Title: Mus musculus Apobec1 (C->U-editing enzyme APOBEC-1) [P51908]

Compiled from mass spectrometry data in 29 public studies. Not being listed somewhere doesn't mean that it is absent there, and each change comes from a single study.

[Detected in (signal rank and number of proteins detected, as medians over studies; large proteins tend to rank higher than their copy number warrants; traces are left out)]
- spinal cord macrophages | #2500 of 8400 (1 study)
- bone marrow-derived macrophages | #2300 of 6200 (7 studies, 1300 to 4800)
- peritoneal macrophages | #2800 of 6800 (1 study)
- immortalized bone marrow-derived macrophages | #2400 of 4200 (2 studies, 1500 to 3300)
- N9 microglia | #2900 of 6300 (1 study)
- preosteoclasts | #2800 of 5600 (1 study)
- RAW264.7 cells | #2800 of 5500 (2 studies, 1900 to 3800)
- cultured microglia | #3300 of 7000 (1 study)
- splenic red pulp macrophages | #3300 of 6400 (1 study)
- J774A.1 cells | #3300 of 5900 (1 study)
- immortalized macrophages | #3200 of 4900 (1 study)
- microglia | #4000 of 7400 (1 study)
- IMG microglial cells | #4300 of 7700 (2 studies, 4000 to 4600)
- gonadal white adipocytes | #5100 of 7600 (1 study)
- CD8+ T cells | #5200 of 7700 (1 study)
- BV-2 cells | #5500 of 8100 (1 study)

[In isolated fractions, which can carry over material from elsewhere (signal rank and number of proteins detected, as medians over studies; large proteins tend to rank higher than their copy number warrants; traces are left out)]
- J774 macrophages, light membranes | #520 of 3100 (1 study)

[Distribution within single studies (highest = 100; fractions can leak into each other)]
- cultured microglia 100, BV-2 cells 32, microglia 27

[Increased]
- TLR9 ligand added vs none, in wild-type B cells stimulated with anti-IgM and anti-CD40, in splenic CD23+ B cells from mice, purified and stimulated in vitro: 2.9-fold (n=4)
- TLR9 ligand added vs none, in Rock1 knockout B cells stimulated with anti-IgM and anti-CD40, in splenic CD23+ B cells from mice, purified and stimulated in vitro: 2.7-fold (n=4)
- Compound 27 Elovl1 inhibitor (5 days) vs vehicle, in cytoplasmic fraction of bone marrow cells from INR leukemic mice co-cultured with bone marrow endothelial cells: 2.5-fold (n=3)
- Compound 27 Elovl1 inhibitor (7 days) vs vehicle, in membrane fraction of bone marrow cells from INR leukemic mice co-cultured with bone marrow endothelial cells: 3.6-fold (n=3)
- C. rodentium-attached vs non-attached cells, wild-type infection at 6 dpi, in EpCAM+ colonic epithelial cells sorted from distal colon of C57BL/6 mice: 1.5-fold (n=3)
- 4 weeks high-fat diet then 4 weeks chow vs 8 weeks regular chow, in epididymal visceral white adipose tissue of mice: quantified only in HFD then chow (n=5)
- medium from Atg7 knockout adipocytes vs medium from wild type adipocytes, both on high-fat diet, in medium conditioned for 24 h by gonadal white adipose tissue adipocytes from high-fat-diet-fed mice: 1.8-fold (n=4)
- 6-AN/Cys@ZIF-8 (24 h) vs untreated, in mouse Hepa1-6 hepatoma cells: 2.8-fold (n=4)

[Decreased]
- LPS (24 h) vs untreated, in wild type cells, in immortalized adult-derived mouse microglial (IMG) cells: 2.4-fold (n=3)
- Pam3CSK4 priming then transfected Kdo2-lipid A vs untreated, in immortalized bone-marrow-derived macrophages from mice: quantified only in Untreated (n=3)
- LPS (24 h) vs untreated, in immortalized mouse macrophages (wild type): 6.6-fold (n=3)
- IFN-γ and LPS (24 h) vs untreated, in mouse RAW264.7 macrophage cell line: 3-fold (n=3, technical repeats)

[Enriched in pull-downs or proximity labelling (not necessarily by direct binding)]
- TurboID-TTP pull-down vs TurboID alone, both after LPS for 4 h, in streptavidin pull-downs of biotinylated proteins from mouse RAW264.7 macrophage cells expressing TurboID: 2.3-fold (n=3)